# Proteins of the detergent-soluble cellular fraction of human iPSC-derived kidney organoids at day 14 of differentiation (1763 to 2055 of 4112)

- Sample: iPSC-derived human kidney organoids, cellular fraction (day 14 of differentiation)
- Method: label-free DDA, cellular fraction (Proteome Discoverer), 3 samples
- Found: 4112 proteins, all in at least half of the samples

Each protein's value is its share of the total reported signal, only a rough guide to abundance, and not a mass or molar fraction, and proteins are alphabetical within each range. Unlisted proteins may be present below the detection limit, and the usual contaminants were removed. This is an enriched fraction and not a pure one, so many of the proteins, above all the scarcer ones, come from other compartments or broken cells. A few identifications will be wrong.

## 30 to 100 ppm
- A0A087WTA8 – Collagen alpha-2(I) chain
- AASDHPPT – L-aminoadipate-semialdehyde dehydrogenase-phosphopantetheinyl transferase | usual location: cytoplasm and cytosol
- ABAT – 4-aminobutyrate aminotransferase, mitochondrial | usual location: mitochondrion
- ABCF2 – ATP-binding cassette sub-family F member 2
- ABHD14A-ACY1 – ABHD14A-ACY1 readthrough
- ACO1 – Cytoplasmic aconitate hydratase | usual location: cytoplasm and cytosol
- ACOT1 – cDNA FLJ54503, highly similar to Acyl-coenzyme A thioesterase 1
- ADRM1 – Proteasomal ubiquitin receptor ADRM1 | usual location: cytoplasm and nucleus
- AHCTF1 – Protein ELYS | usual location: cytoplasm and nucleus
- AIP – peptidylprolyl isomerase
- ANK3 – Ankyrin-3 | usual location: cytoplasm and cytoskeleton
- ANKFY1 – Rabankyrin-5 | usual location: cytoplasm and endosome membrane
- ANXA11 – Annexin A11 | usual location: cytoplasm and melanosome
- APP
- AQR – RNA helicase aquarius | usual location: nucleus and nucleoplasm
- ARF6 – ADP-ribosylation factor 6 | usual location: cytoplasm and cytosol
- ARFGAP1 – ADP-ribosylation factor GTPase-activating protein 1 | usual location: cytoplasm and Golgi
- ARHGAP1 – Rho GTPase-activating protein 1 | usual location: cytoplasm
- ARID3A – AT-rich interactive domain-containing protein 3A | usual location: nucleus and cytoplasm
- ARMC1 – Armadillo repeat-containing protein 1 | usual location: cytoplasm and mitochondrion
- ARMCX3 – Armadillo repeat-containing X-linked protein 3 | usual location: mitochondrion and cytoplasm
- ASAH1 – N-acylsphingosine amidohydrolase (acid ceramidase) 1, isoform CRA_c
- ASCC3 – Activating signal cointegrator 1 complex subunit 3 | usual location: nucleus and cytoplasm
- ATL2 – Atlastin-2 | usual location: endoplasmic reticulum
- ATP13A1 – Endoplasmic reticulum transmembrane helix translocase | usual location: endoplasmic reticulum
- ATP6V1E1 – V-type proton ATPase subunit E 1 | usual location: apical cell membrane and cytoplasmic vesicle
- ATP6V1H – V-type proton ATPase subunit H | usual location: cytoplasmic vesicle and clathrin-coated vesicle membrane
- ATRX – Transcriptional regulator ATRX | usual location: nucleus and chromosome
- BAG6
- BASP1 – Brain acid soluble protein 1 | usual location: cell membrane and cell projection
- BCAT1 – Branched-chain-amino-acid aminotransferase, cytosolic | usual location: cytoplasm
- BCKDHB – cDNA, FLJ79444, highly similar to 2-oxoisovalerate dehydrogenase subunit beta, mitochondrial
- BCL7A – B-cell CLL/lymphoma 7 protein family member A
- BNIP1 – Vesicle transport protein SEC20 | usual location: endoplasmic reticulum and mitochondrion
- BPNT1 – 3'(2'),5'-bisphosphate nucleotidase 1
- BPTF – Nucleosome-remodeling factor subunit BPTF
- BRD1 – Bromodomain-containing protein 1 | usual location: nucleus and chromosome
- BRIX1 – BXDC2 protein
- BST2 – Bone marrow stromal antigen 2 | usual location: Golgi and cell membrane
- CAPNS1 – Calpain small subunit 1 | usual location: cytoplasm and cell membrane
- CARHSP1 – Calcium-regulated heat-stable protein 1 | usual location: cytoplasm and p-body
- CCDC22 – Coiled-coil domain-containing protein 22 | usual location: endosome and cytoplasm
- CDC42BPB – Serine/threonine-protein kinase MRCK beta | usual location: cytoplasm and cell membrane
- CEBPZ – CCAAT/enhancer-binding protein zeta | usual location: nucleus
- CENPV – Centromere protein V | usual location: chromosome and centromere
- CFL2 – Cofilin-2 | usual location: nucleus and cytoplasm
- CHMP6 – Charged multivesicular body protein 6 | usual location: endomembrane system and endosome membrane
- CIAO1 – Probable cytosolic iron-sulfur protein assembly protein CIAO1 | usual location: cytoplasm
- COA7 – Cytochrome c oxidase assembly factor 7 | usual location: mitochondrion
- COL14A1 – Collagen alpha-1(XIV) chain | usual location: secreted and extracellular space
- COL5A2 – COL5A2 protein
- COPS8 – COP9 signalosome complex subunit 8
- CPSF2 – Cleavage and polyadenylation specificity factor subunit 2 | usual location: nucleus
- CPSF4 – Cleavage and polyadenylation specificity factor subunit 4 | usual location: nucleus
- CRELD1 – Cysteine-rich with EGF-like domains 1, isoform CRA_b
- CSRP1 – Cysteine and glycine-rich protein 1 | usual location: nucleus
- CSTF2T – Cleavage stimulation factor subunit 2 tau variant | usual location: nucleus
- CTNNA3 – Catenin (Cadherin-associated protein), alpha 3, isoform CRA_a
- CTSZ – Cathepsin Z
- CUL5 – Cullin-5 | usual location: nucleus
- CYRIB – CYFIP-related Rac1 interactor B | usual location: membrane and mitochondrion
- DCTN4 – Dynactin subunit 4 | usual location: cytoplasm and cytoskeleton
- DDX47 – Probable ATP-dependent RNA helicase DDX47 | usual location: nucleus and nucleolus
- DHCR24 – Delta(24)-sterol reductase | usual location: endoplasmic reticulum and Golgi
- DHRS4L2 – dehydrogenase/reductase (SDR family) member 4 like 2A3
- DHTKD1 – 2-oxoadipate dehydrogenase complex component E1 | usual location: mitochondrion
- DHX36 – ATP-dependent RNA helicase DHX36
- DIAPH1 – Protein diaphanous homolog 1 | usual location: cell membrane and cell projection
- DNAAF5 – Dynein axonemal assembly factor 5 | usual location: cytoplasm and dynein axonemal particle
- DNAJC11 – cDNA FLJ59729, highly similar to DnaJ homolog subfamily C member 11
- DNAJC13 – DnaJ homolog subfamily C member 13 | usual location: early endosome and early endosome membrane
- DNAJC3 – DnaJ homolog subfamily C member 3 | usual location: endoplasmic reticulum
- EBNA1BP2 – Probable rRNA-processing protein EBP2 | usual location: nucleus and nucleolus
- EHMT1 – Histone-lysine N-methyltransferase EHMT1 | usual location: nucleus and chromosome
- EIF2AK2 – EIF2AK2 protein
- EIF2B2 – Eukaryotic translation initiation factor 2B, subunit 2 beta, 39kDa
- EIF2B4 – translation initiation factor eIF-2B subunit delta
- ELAC2 – cDNA FLJ56150, highly similar to Zinc phosphodiesterase ELAC protein 2
- ELOVL5 – Elongation of very long chain fatty acids protein
- EPHB3 – Ephrin type-B receptor 3 | usual location: cell membrane and cell projection
- EPHX2 – Bifunctional epoxide hydrolase 2 | usual location: cytoplasm and peroxisome
- EPM2AIP1 – EPM2A-interacting protein 1 | usual location: endoplasmic reticulum
- ERAP1 – aminopeptidase
- ESYT2 – Extended synaptotagmin-2
- EXOSC1 – Exosome complex component CSL4 | usual location: nucleus and nucleolus
- EXOSC6 – Exosome complex component MTR3 | usual location: cytoplasm and nucleus
- EXOSC8 – Exosome complex component RRP43 | usual location: cytoplasm and nucleus
- EXOSC9 – Exosome complex component RRP45
- F11R – Junctional adhesion molecule A | usual location: cell junction and tight junction
- FAM114A2 – Protein FAM114A2
- FAM136A – Protein FAM136A
- FANCI – Fanconi anemia, complementation group I
- FBLN2 – cDNA FLJ56912, highly similar to Fibulin-2
- FDXR – NADPH:adrenodoxin oxidoreductase, mitochondrial
- FKBP2 – Peptidyl-prolyl cis-trans isomerase FKBP2 | usual location: endoplasmic reticulum
- FXR2 – RNA-binding protein FXR2 | usual location: cytoplasm and cytoplasmic ribonucleoprotein granule
- GALC – galactosylceramidase, isoform CRA_c
- GALNT1 – Polypeptide N-acetylgalactosaminyltransferase 1 | usual location: Golgi and secreted
- GALNT7 – N-acetylgalactosaminyltransferase 7 | usual location: Golgi
- GAR1 – H/ACA ribonucleoprotein complex subunit 1 | usual location: nucleus and nucleolus
- GATAD2B – Transcriptional repressor p66-beta | usual location: nucleus and chromosome
- GBE1 – 1,4-alpha-glucan-branching enzyme
- GEMIN5 – Gemin5 protein
- GLA – Alpha-galactosidase A | usual location: lysosome
- GNB4 – Guanine nucleotide-binding protein subunit beta-4
- GNL1
- GPAA1 – cDNA, FLJ93169, highly similar to Homo sapiens GPAA1P anchor attachment protein 1 homolog (yeast) (GPAA1), mRNA
- GPC4 – Glypican-4 | usual location: cell membrane and secreted
- GPC6 – Glypican-6 | usual location: cell membrane and secreted
- GPX7 – Glutathione peroxidase 7 | usual location: secreted
- GSK3B – Glycogen synthase kinase-3 beta
- GTF3C2 – General transcription factor 3C polypeptide 2 | usual location: nucleus
- GTF3C3 – General transcription factor 3C polypeptide 3 | usual location: nucleus
- GTPBP4 – GTP-binding protein 4 | usual location: nucleus and nucleolus
- H3BN98 – 40S ribosomal protein S15a
- H6PD – GDH/6PGL endoplasmic bifunctional protein | usual location: endoplasmic reticulum
- HGS – cDNA FLJ61530, highly similar to Hepatocyte growth factor-regulated tyrosine kinase substrate
- HS2ST1 – cDNA FLJ13198 fis, clone NT2RP3004454, highly similar to Heparan sulfate 2-O-sulfotransferase 1
- IDI1 – Isopentenyl-diphosphate Delta-isomerase 1 | usual location: peroxisome
- ILKAP – Integrin-linked kinase-associated serine/threonine phosphatase 2C | usual location: cytoplasm
- IPO4 – cDNA FLJ32715 fis, clone TESTI2000784, highly similar to Importin-4
- ITGA5 – integrin, alpha 5 (fibronectin receptor, alpha polypeptide), isoform CRA_b
- K7EJH8 – Alpha-actinin-4
- KLC4 – Kinesin light chain 4 | usual location: cytoplasm and cytoskeleton
- KPNA3 – Importin subunit alpha-4 | usual location: cytoplasm and nucleus
- L2HGDH – L-2-hydroxyglutarate dehydrogenase, mitochondrial
- LAMA4 – Laminin subunit alpha-4 | usual location: secreted and extracellular space
- LAMB2 – Laminin subunit beta-2 | usual location: secreted and extracellular space
- LDAH – Lipid droplet-associated hydrolase
- LDB1 – LIM domain-binding protein 1 | usual location: nucleus
- LEPREL4 – cDNA FLJ53481, highly similar to Nucleolar autoantigen No55
- LMAN2L – VIP36-like protein | usual location: endoplasmic reticulum and Golgi
- LPP – LPP protein
- LUC7L – Putative RNA-binding protein Luc7-like 1
- MAN2B1 – Alpha-mannosidase
- MAPK14 – Mitogen-activated protein kinase 14 | usual location: cytoplasm and nucleus
- MAPK3 – Mitogen-activated protein kinase 3 | usual location: cytoplasm and nucleus
- MARCHF5 – E3 ubiquitin-protein ligase MARCHF5 | usual location: mitochondrion and endoplasmic reticulum
- MARK1 – Serine/threonine-protein kinase MARK1 | usual location: cell membrane and cytoplasm
- MCCC1 – Methylcrotonoyl-CoA carboxylase subunit alpha, mitochondrial | usual location: mitochondrion
- MDC1
- METAP2 – Methionine aminopeptidase 2 | usual location: cytoplasm
- MMS19 – MMS19 nucleotide excision repair protein homolog | usual location: nucleus and cytoplasm
- MRE11 – Double-strand break repair protein MRE11 | usual location: nucleus and chromosome
- MRPL18 – mitochondrial ribosomal protein L18, isoform CRA_b
- MRPL20 – Large ribosomal subunit protein bL20m | usual location: mitochondrion
- MRPL27 – 39S ribosomal protein L27, mitochondrial
- MRPL28 – Large ribosomal subunit protein bL28m | usual location: mitochondrion
- MRPL32 – Large ribosomal subunit protein bL32m | usual location: mitochondrion
- MRPL35 – Large ribosomal subunit protein bL35m | usual location: mitochondrion
- MRPL40 – Large ribosomal subunit protein mL40 | usual location: mitochondrion
- MRPL41 – Large ribosomal subunit protein mL41 | usual location: mitochondrion
- MRPL53 – Large ribosomal subunit protein mL53 | usual location: mitochondrion
- MRPS15 – Small ribosomal subunit protein uS15m | usual location: mitochondrion
- MRPS24 – Small ribosomal subunit protein uS3m | usual location: mitochondrion
- MRPS28 – Mitochondrial ribosomal protein S28 isoform 2
- MRPS33 – 28S ribosomal protein S33, mitochondrial
- MRPS5 – Small ribosomal subunit protein uS5m | usual location: mitochondrion
- MTARC2 – Mitochondrial amidoxime reducing component 2 | usual location: mitochondrion and peroxisome
- MTHFD2
- MTX2 – cDNA, FLJ78817, highly similar to Metaxin-2
- NAA50 – N-alpha-acetyltransferase 50
- NAE1 – NEDD8-activating enzyme E1 regulatory subunit | usual location: cell membrane
- NCBP2 – Nuclear cap-binding protein subunit 2 | usual location: nucleus and cytoplasm
- ND5 – NADH-ubiquinone oxidoreductase chain 5
- NDRG3 – NDRG family member 3, isoform CRA_c
- NDUFA2 – NADH dehydrogenase [ubiquinone] 1 alpha subcomplex subunit 2 | usual location: mitochondrion
- NDUFA8 – NADH dehydrogenase [ubiquinone] 1 alpha subcomplex subunit 8 | usual location: mitochondrion
- NDUFAF3 – NADH dehydrogenase [ubiquinone] 1 alpha subcomplex assembly factor 3 | usual location: nucleus and mitochondrion
- NDUFS4 – NADH dehydrogenase [ubiquinone] iron-sulfur protein 4, mitochondrial | usual location: mitochondrion
- NECTIN2 – Nectin-2 | usual location: cell membrane
- NIT1 – cDNA, FLJ93841, highly similar to Homo sapiens nitrilase 1 (NIT1), mRNA
- NOL9 – Polynucleotide 5'-hydroxyl-kinase NOL9 | usual location: nucleus and nucleolus
- NOLC1 – nucleolar and coiled-body phosphoprotein 1
- NPC1 – NPC intracellular cholesterol transporter 1 | usual location: late endosome membrane and lysosome
- NPM3 – Nucleoplasmin-3 | usual location: nucleus and nucleolus
- NRBP1 – Nuclear receptor-binding protein | usual location: cytoplasm and cell cortex
- NTPCR – Cancer-related nucleoside-triphosphatase
- NUDCD1 – NudC domain-containing protein 1 | usual location: cytoplasm and nucleus
- NUP188 – Nucleoporin NUP188 | usual location: nucleus and nuclear pore complex
- NUP43 – cDNA FLJ38675 fis, clone IMR322000243, highly similar to Nucleoporin Nup43
- PAFAH1B2 – Platelet-activating factor acetylhydrolase IB subunit alpha2 | usual location: cytoplasm
- PAK1 – Serine/threonine-protein kinase PAK 1 | usual location: cytoplasm and cell junction
- PAK4 – Serine/threonine-protein kinase PAK 4 | usual location: cytoplasm
- PALLD – Palladin | usual location: cytoplasm and cytoskeleton
- PAX2 – Paired box protein Pax-2
- PCNP – PEST proteolytic signal-containing nuclear protein | usual location: nucleus
- PEG10 – Retrotransposon-derived protein PEG10
- PES1 – Pescadillo homolog
- PFDN2 – Prefoldin subunit 2 | usual location: nucleus and cytoplasm
- PGM3 – Phosphoacetylglucosamine mutase
- PGP – Glycerol-3-phosphate phosphatase
- PHYH – Phytanoyl-CoA dioxygenase, peroxisomal | usual location: peroxisome
- PIGK – GPI-anchor transamidase | usual location: endoplasmic reticulum
- PIR – Pirin | usual location: nucleus and cytoplasm
- PLAA – Phospholipase A-2-activating protein | usual location: nucleus and cytoplasm
- POGLUT3 – Protein O-glucosyltransferase 3 | usual location: endoplasmic reticulum
- POLB – DNA polymerase beta
- POLR1C – DNA-directed RNA polymerases I and III subunit RPAC1 | usual location: nucleus and nucleolus
- PPIG – peptidyl-prolyl cis-trans isomerase
- PPIH – peptidyl-prolyl cis-trans isomerase
- PPME1 – Protein phosphatase methylesterase 1
- PPP1R8 – Protein phosphatase 1, regulatory (Inhibitor) subunit 8
- PPP6C – Serine/threonine-protein phosphatase 6 catalytic subunit | usual location: mitochondrion and cytoplasm
- PPP6R3 – Serine/threonine-protein phosphatase 6 regulatory subunit 3
- PQBP1 – polyglutamine binding protein 1 isoform 2
- PRPF38A – Pre-mRNA-splicing factor 38A | usual location: nucleus
- PRPF4B – cDNA FLJ51417, highly similar to Serine/threonine-protein kinase PRP4 homolog
- PRPS2 – Ribose-phosphate pyrophosphokinase 2
- PRPSAP2 – cDNA, FLJ93570, highly similar to Homo sapiens phosphoribosyl pyrophosphate synthetase-associated protein 2 (PRPSAP2), mRNA
- PRRC1 – Protein PRRC1 | usual location: Golgi and cytoplasm
- PRRC2A
- PRRX1 – Paired mesoderm homeobox protein 1 | usual location: nucleus
- PSMD10 – 26S proteasome non-ATPase regulatory subunit 10
- PSME1 – PSME1 protein
- PTGES2 – Prostaglandin E synthase 2 | usual location: Golgi and cytoplasm
- PTGIS – prostacyclin synthase
- PTK2 – Focal adhesion kinase 1 | usual location: cell junction and focal adhesion
- PYCR3 – Pyrroline-5-carboxylate reductase 3 | usual location: cytoplasm
- QKI – KH domain-containing RNA-binding protein QKI | usual location: nucleus and cytoplasm
- RAB13 – RAB13 protein
- RAB5B – Ras-related protein Rab-5B | usual location: cell membrane and early endosome membrane
- RBPJ – Recombining binding protein suppressor of hairless | usual location: nucleus and cytoplasm
- RCOR2 – REST corepressor 2
- RHOT1 – Mitochondrial Rho GTPase 1 | usual location: mitochondrion
- RIDA – 2-iminobutanoate/2-iminopropanoate deaminase | usual location: cytoplasm and nucleus
- RNPEP – Aminopeptidase B | usual location: secreted
- ROCK2 – Rho-associated protein kinase 2 | usual location: cytoplasm and cell membrane
- ROMO1 – Reactive oxygen species modulator 1 | usual location: mitochondrion
- ROR2 – Tyrosine-protein kinase transmembrane receptor ROR2 | usual location: cell membrane
- RPA2 – cDNA FLJ57152, highly similar to Replication protein A 32 kDa subunit
- RPA3 – Replication protein A 14 kDa subunit | usual location: nucleus
- RPS6KA3 – cDNA FLJ56653, highly similar to Ribosomal protein S6 kinase alpha-3
- RRP12 – RRP12-like protein | usual location: nucleus and nucleolus
- SAP30BP – SAP30-binding protein | usual location: nucleus
- SBDS – Ribosome maturation protein SBDS | usual location: cytoplasm and nucleus
- SCAMP3 – Secretory carrier-associated membrane protein 3 | usual location: membrane
- SCD – Stearoyl-CoA desaturase | usual location: endoplasmic reticulum
- SCPEP1 – carboxypeptidase
- SCRN1 – Secernin-1 | usual location: cytoplasm
- SEC24B – Protein transport protein Sec24B | usual location: cytoplasmic vesicle and copii-coated vesicle membrane
- SEL1L – Protein sel-1 homolog 1 | usual location: endoplasmic reticulum
- SFXN2 – Sideroflexin-2 | usual location: mitochondrion
- SH3GL1 – Endophilin-A2 | usual location: cytoplasm and early endosome membrane
- SHPK – Uncharacterized protein
- SMAD2 – Mothers against decapentaplegic homolog 2 | usual location: cytoplasm and nucleus
- SNX9 – cDNA FLJ45417 fis, clone BRHIP3033811, highly similar to Sorting nexin-9
- SPIN1 – Spindlin-1 | usual location: nucleus and nucleolus
- SPTLC2 – Serine palmitoyltransferase 2 | usual location: endoplasmic reticulum
- SRM – Spermidine synthase
- STRBP – Spermatid perinuclear RNA binding protein isoform 2
- STRN – Striatin | usual location: cytoplasm and membrane
- SUMO1 – Small ubiquitin-related modifier 1 | usual location: nucleus and cytoplasm
- SUPT6H – Transcription elongation factor SPT6 | usual location: nucleus
- TAGLN2 – Transgelin-2
- TAMM41 – Phosphatidate cytidylyltransferase, mitochondrial | usual location: mitochondrion
- TFIP11 – Tuftelin-interacting protein 11
- TFRC – cDNA FLJ75881, highly similar to Homo sapiens transferrin receptor (p90, CD71) (TFRC), mRNA
- THEM6 – Protein THEM6 | usual location: secreted
- TIMM23B – Mitochondrial import inner membrane translocase subunit Tim23B | usual location: mitochondrion
- TIPRL – TIP41-like protein | usual location: cytoplasm
- TMCO1 – Calcium load-activated calcium channel
- TMED1 – Transmembrane emp24 domain-containing protein 1 | usual location: cell membrane and endoplasmic reticulum
- TMEM214 – TMEM214 protein
- TMTC3 – cDNA FLJ52097, weakly similar to Homo sapiens transmembrane and tetratricopeptide repeat containing 1 (TMTC1), mRNA
- TNKS1BP1 – 182 kDa tankyrase-1-binding protein | usual location: nucleus and cytoplasm
- TP53I3 – Quinone oxidoreductase PIG3
- TRIM33 – tripartite motif-containing 33, isoform CRA_a
- TSNAX – Translin-associated protein X | usual location: cytoplasm and perinuclear region
- TTLL12 – Tubulin--tyrosine ligase-like protein 12 | usual location: cytoplasm and midbody
- TUBB6 – Tubulin beta-6 chain | usual location: cytoplasm and cytoskeleton
- TWF2 – Twinfilin-2 | usual location: cytoplasm and cytoskeleton
- TXNDC17 – Thioredoxin domain-containing protein 17 | usual location: cytoplasm
- UBA3 – NEDD8-activating enzyme E1 catalytic subunit
- UFC1 – Ubiquitin-fold modifier-conjugating enzyme 1
- UROD – Uroporphyrinogen decarboxylase | usual location: cytoplasm and cytosol
- USP11 – USP11 protein
- VPS45 – cDNA FLJ54614, highly similar to Vacuolar protein sorting-associated protein 45
- VPS4A – Vacuolar protein sorting-associated protein 4A | usual location: late endosome membrane and midbody
- VWA8 – von Willebrand factor A domain-containing protein 8 | usual location: mitochondrion and peroxisome
- WDR33 – pre-mRNA 3' end processing protein WDR33 | usual location: nucleus
- WDR36 – WD repeat-containing protein 36 | usual location: nucleus and nucleolus
- WIZ – Protein Wiz
- WLS – Protein wntless homolog | usual location: Golgi and cytoplasmic vesicle membrane
- XXYLT1 – Xyloside xylosyltransferase 1 | usual location: endoplasmic reticulum
- YTHDF1 – cDNA FLJ58619, highly similar to YTH domain protein 1
- ZC3H14 – Zinc finger CCCH domain-containing protein 14
- ZC3HAV1L – Zinc finger CCCH-type antiviral protein 1-like
- ZFPL1 – Zinc finger protein-like 1 | usual location: Golgi
- ZMYM4 – Zinc finger MYM-type protein 4
- ZMYND8 – MYND-type zinc finger-containing chromatin reader ZMYND8 | usual location: nucleus and chromosome
- ZNF24 – zinc finger protein 24 (KOX 17), isoform CRA_b
- ZNF462 – Zinc finger protein 462 | usual location: nucleus